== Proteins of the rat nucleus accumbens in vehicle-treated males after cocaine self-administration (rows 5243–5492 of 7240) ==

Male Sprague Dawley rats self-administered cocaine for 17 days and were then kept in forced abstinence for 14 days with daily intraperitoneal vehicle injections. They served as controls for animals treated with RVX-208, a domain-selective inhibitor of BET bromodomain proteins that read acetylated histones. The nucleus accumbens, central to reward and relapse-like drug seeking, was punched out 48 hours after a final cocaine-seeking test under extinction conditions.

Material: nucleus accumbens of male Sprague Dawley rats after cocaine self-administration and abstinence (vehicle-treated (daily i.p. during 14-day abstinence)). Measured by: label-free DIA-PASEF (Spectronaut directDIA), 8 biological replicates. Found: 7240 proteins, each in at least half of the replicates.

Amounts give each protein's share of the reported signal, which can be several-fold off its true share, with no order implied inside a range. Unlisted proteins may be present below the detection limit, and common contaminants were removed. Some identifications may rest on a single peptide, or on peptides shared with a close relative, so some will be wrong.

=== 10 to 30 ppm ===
Gene,Name
Aar2,Protein AAR2 homolog
Abca5,Cholesterol transporter ABCA5
Acot8,Acyl-coenzyme A thioesterase 8
Alg9,Mannosyltransferase
Alkbh3,Alpha-ketoglutarate-dependent dioxygenase alkB homolog 3
Alpl,"Alkaline phosphatase, tissue-nonspecific isozyme"
Ambp,Protein AMBP
Anks1a,Ankyrin repeat and sterile alpha motif domain containing 1A
Apc2,APC regulator of WNT signaling pathway 2
Arel1,HECT-type E3 ubiquitin transferase
Arhgap27,Rho GTPase-activating protein 27
Arhgap6,Rho GTPase activating protein 6
Arhgef1,Rho guanine nucleotide exchange factor 1
As3mt,Arsenite methyltransferase
Asphd2,Aspartate beta-hydroxylase domain-containing protein 2
Atg16l1,Autophagy related 16-like 1
B4galnt1,"Beta-1,4 N-acetylgalactosaminyltransferase 1"
B4gat1,"Beta-1,4-glucuronyltransferase 1"
Bag3,BAG cochaperone 3
C2h3orf33,Similar to human chromosome 3 open reading frame 33
Ca8,Carbonic anhydrase-related protein
Cables2,Cdk5 and Abl enzyme substrate 2
Car10,Carbonic anhydrase-related protein 10
Carmil2,Capping protein regulator and myosin 1 linker 2
Cbr1l2,Carbonyl reductase (NADPH)
Ccn3,CCN family member 3
Cd163,CD163 molecule
Cd48,CD48 antigen
Cdc26,Anaphase-promoting complex subunit CDC26
Cdc42ep2,Cdc42 effector protein 2
Cdkn2aip,CDKN2A-interacting protein
Cfap20,Cilia- and flagella-associated protein 20
Cfap298,Cilia- and flagella-associated protein 298
Chrac1,Chromatin accessibility complex subunit 1
Clcn4,H(+)/Cl(-) exchange transporter 4
Clec16a,C-type lectin domain containing 16A
Cln8,Protein CLN8
Clpx,"ATP-dependent clpX-like chaperone, mitochondrial"
Cnot2,"CCR4-NOT transcription complex, subunit 2"
Csmd3,CUB and Sushi multiple domains 3
Csnk1g1,Casein kinase I isoform gamma-1
Cst6,Cystatin E/M
Cux1,Protein CASP
Cybc1,Cytochrome b-245 chaperone 1
Cyth3,Cytohesin-3
Dcakd,Dephospho-CoA kinase domain-containing protein
Dhcr7,7-dehydrocholesterol reductase
Dnajc9,DnaJ heat shock protein family (Hsp40) member C9
Dock5,Dedicator of cytokinesis 5
Dpy19l3,Dpy-19 like C-mannosyltransferase 3
Dstyk,Dual serine/threonine and tyrosine protein kinase
Edf1,Endothelial differentiation-related factor 1
Ednrb,Endothelin receptor type B
Eef1akmt2,EEF1A lysine methyltransferase 2
Eif2b3,Translation initiation factor eIF2B subunit gamma
Eif2b5,Translation initiation factor eIF2B subunit epsilon
Elac2,Zinc phosphodiesterase ELAC protein 2
Eloa,Elongin-A
ENSRNOG00000063707,Ig-like domain-containing protein
Eogt,EGF domain-specific O-linked N-acetylglucosamine transferase
Epb41l4b,Erythrocyte membrane protein band 4.1 like 4B
Ephb6,Ephrin type-B receptor 6
Erf,Ets2 repressor factor
Fads1,Acyl-CoA (8-3)-desaturase
Fam177a1,"Family with sequence similarity 177, member A1"
Fam209,Family with sequence similarity 209
Fam91a1,Fam91a1 protein
Farp2,"FERM, ARH/RhoGEF and pleckstrin domain protein 2"
Fbxl20,F-box and leucine-rich repeat protein 20
Fbxo44,F-box protein 44
Fetub,Fetuin-B
Fgd4,"FYVE, RhoGEF and PH domain containing 4"
Fgf1,Fibroblast growth factor 1
Fibcd1,Fibrinogen C domain containing 1
Fosb,Protein FosB
Fto,Alpha-ketoglutarate-dependent dioxygenase FTO
Fuca1,Tissue alpha-L-fucosidase
Fv1,Friend virus susceptibility 1
Gamt,Guanidinoacetate N-methyltransferase
Gdpgp1,GDP-D-glucose phosphorylase 1
Ggps1,Geranylgeranyl pyrophosphate synthase
Gpat4,Glycerol-3-phosphate acyltransferase 4
Gria4,Glutamate receptor
Grik5,"Glutamate receptor ionotropic, kainate 5"
Grm8,Glutamate metabotropic receptor 8
Gsg1l,Germ cell-specific gene 1-like protein
Gstm4,Glutathione S-transferase Mu 4
Hbe2,Epsilon 2 globin
Hrh1,Histamine H1 receptor
Igh-1a,Ig gamma-2B chain C region
Igsf1,"Immunoglobulin superfamily, member 1"
Inpp5f,Inositol polyphosphate-5-phosphatase F
Ireb2,Iron-responsive element-binding protein 2
Itga7,Integrin alpha-7
Kctd1,BTB/POZ domain-containing protein KCTD1
Khk,Ketohexokinase
Kif13b,Kinesin family member 13B
Klhdc4,Kelch domain containing 4
Klhl26,Kelch-like family member 26
Kpna2,Importin subunit alpha
Krtcap2,Dolichyl-diphosphooligosaccharide--protein glycosyltransferase subunit KCP2
L3hypdh,trans-L-3-hydroxyproline dehydratase
Ldah,Lipid droplet-associated hydrolase
Lmf2,Lipase maturation factor 2
Lnx1,Ligand of numb-protein X 1
Lonrf2,LON peptidase N-terminal domain and ring finger 2
Lrfn2,Leucine rich repeat and fibronectin type III domain containing 2
Lrfn5,Leucine-rich repeat and fibronectin type-III domain-containing protein 5
Lrrc1,Leucine rich repeat containing 1
Lrrc8b,Leucine rich repeat containing 8 VRAC subunit B
Lrrc8d,Volume-regulated anion channel subunit LRRC8D
Lrrtm4,Leucine-rich repeat transmembrane neuronal protein 4
Magee1,Melanoma-associated antigen E1
Mapk7,Mitogen-activated protein kinase 7
Mcrip1,MAPK regulated co-repressor interacting protein 1
Megf9,Multiple EGF-like-domains 9
Memo1,Protein MEMO1
Mfsd4a,Major facilitator superfamily domain-containing protein 4A
Mkrn2,E3 ubiquitin-protein ligase makorin-2
Mob2,MOB kinase activator 2
Mocs3,Adenylyltransferase and sulfurtransferase MOCS3
Morf4l1,Mortality factor 4-like protein 1
Mpp7,MAGUK p55 subfamily member 7
Mrpl38,Large ribosomal subunit protein mL38
Mrpl44,Large ribosomal subunit protein mL44
Mrpl9,Large ribosomal subunit protein bL9m
Ndufab1,Acyl carrier protein
Neurl4,Neuralized E3 ubiquitin protein ligase 4
Nfib,Nuclear factor 1
Nr3c1,Glucocorticoid receptor
Nt5m,"5',3'-nucleotidase, mitochondrial"
Ntrk1,High affinity nerve growth factor receptor
Nudt15,Nudix hydrolase 15
Nufip2,Nuclear FMR1 interacting protein 2
Nup205,Nucleoporin 205
Nxn,Nucleoredoxin
Nxph1,Neurexophilin-1
Otud7b,ubiquitinyl hydrolase 1
Pak6,non-specific serine/threonine protein kinase
Pakap,A-kinase anchoring protein 2
Palmd,Palmdelphin
Panx1,Pannexin-1
Pard3,Partitioning defective 3 homolog
Parvb,"Parvin, beta"
Pbld,Phenazine biosynthesis-like domain-containing protein
Pcm1,Pericentriolar material 1
Pcsk1,Neuroendocrine convertase 1
Pdcd2l,Programmed cell death 2-like
Pdcl3,Phosducin-like protein 3
Pdxkl1,Pyridoxal kinase
Pdzd2,PDZ domain-containing protein 2
Pdzd8,PDZ domain containing 8
Pex6,Peroxisomal ATPase PEX6
Phactr4,Phosphatase and actin regulator 4
Phkg1,"Phosphorylase b kinase gamma catalytic chain, skeletal muscle/heart isoform"
Phospho1,Phosphoethanolamine/phosphocholine phosphatase 1
Phospho2,Pyridoxal phosphate phosphatase PHOSPHO2
Pi4kb,Phosphatidylinositol 4-kinase beta
Pigt,"Phosphatidylinositol glycan anchor biosynthesis, class T"
Pld1,Phospholipase
Plekha7,Pleckstrin homology domain containing A7
Pnma2,PNMA family member 2
Pnpla6,Patatin-like phospholipase domain containing 6
Pon1,Serum paraoxonase/arylesterase 1
Ppcdc,Phosphopantothenoylcysteine decarboxylase
Ppp1r14c,Protein phosphatase 1 regulatory subunit 14C
Prelp,Prolargin
Prkci,Protein kinase C iota type
Prpf3,U4/U6 small nuclear ribonucleoprotein Prp3
Psen1,Presenilin-1
Psmg1,Proteasome assembly chaperone 1
Psmg2,Proteasome assembly chaperone 2
Ptar1,Protein prenyltransferase alpha subunit repeat containing 1
Pter,N-acetyltaurine hydrolase
Ptpn12,Tyrosine-protein phosphatase non-receptor type 12
Ptprr,protein-tyrosine-phosphatase
Pyroxd2,Pyridine nucleotide-disulfide oxidoreductase domain-containing protein 2
Q6LED0,Histone H3.1
Qpct,Glutaminyl-peptide cyclotransferase
Rab28,Ras-related protein Rab-28
Rab6a,"RAB6A, member RAS oncogene family"
Rad21,RAD21 cohesin complex component
Rbfox3,RNA binding protein fox-1 homolog 3
Rbm25l1,RNA binding motif protein 25-like 1
Rela,Transcription factor p65
Rell2,RELT-like protein 2
Rgma,Repulsive guidance molecule BMP co-receptor a
Rims3,Regulating synaptic membrane exocytosis 3
Rmnd5a,RING-type E3 ubiquitin transferase
Rspry1,Ring finger and SPRY domain containing 1
S100a4,Protein S100-A4
Safb2,Scaffold attachment factor B2
Sash1,SAM and SH3 domain containing 1
Scd2,Stearoyl-CoA desaturase 2
Selenom,Selenoprotein M
Sema6b,Semaphorin-6B
Serinc1,Serine incorporator 1
Serinc3,Serine incorporator 3
Serpinf2,Serpin family F member 2
Sgpp1,Sphingosine-1-phosphate phosphatase 1
Shoc2,Leucine-rich repeat protein SHOC-2
Slc18a2,Synaptic vesicular amine transporter
Slc25a53,Mcart1l protein
Slc30a10,"Solute carrier family 30, member 10"
Slc39a14,Metal cation symporter ZIP14
Slc43a2,Large neutral amino acids transporter small subunit 4
Slc4a8,Electroneutral sodium bicarbonate exchanger 1
Slc7a2,Cationic amino acid transporter 2
Slit2,Slit guidance ligand 2
Slitrk1,"SLIT and NTRK-like family, member 1"
Smg1,non-specific serine/threonine protein kinase
Sorl1,Sortilin-related receptor
Spred2,"Sprouty-related, EVH1 domain-containing protein 2"
Spry3,Sprouty RTK signaling antagonist 3
Stat3,Signal transducer and activator of transcription 3
Stk11ip,Serine/threonine-protein kinase 11-interacting protein
Strada,STE20-related kinase adapter protein alpha
Sun1,Sad1 and UNC84 domain containing 1
Tab3,TGF-beta activated kinase 1 (MAP3K7) binding protein 3
Taf10,Transcription initiation factor TFIID subunit 10
Tatdn1,Deoxyribonuclease TATDN1
Tatdn3,TatD DNase domain containing 3
Terf2,Telomeric repeat binding factor 2
Thoc6,THO complex subunit 6 homolog
Timm10b,Mitochondrial import inner membrane translocase subunit Tim10 B
Tkfc,Triokinase/FMN cyclase
Tle5,TLE family member 5
Tmcc2,Transmembrane and coiled-coil domain family 2
Tmeff1,Tomoregulin-1
Tmeff2,Transmembrane protein with EGF-like and two follistatin-like domains 2
Tmem115,Transmembrane protein 115
Tmem181,Transmembrane protein 181
Tmem214,Transmembrane protein 214
Tmem50b,Transmembrane protein 50B
Tmem63c,Osmosensitive cation channel TMEM63C
Tmem69,Transmembrane protein 69
Trabd,TraB domain containing
Trmt10c,tRNA methyltransferase 10 homolog C
Tubgcp6,"Tubulin, gamma complex associated protein 6"
Tut7,Terminal uridylyl transferase 7
Twnk,Twinkle mtDNA helicase
Ubqln4,Ubiquilin 4
Ubtf,Nucleolar transcription factor 1
Ufsp2,Ufm1-specific protease 2
Usp13,Ubiquitin carboxyl-terminal hydrolase
Vhl,von Hippel-Lindau disease tumor suppressor
Vps26c,VPS26 endosomal protein sorting factor C
Vwf,von Willebrand factor
Wdr59,WD repeat domain 59
Znrd2,Zinc ribbon domain containing 2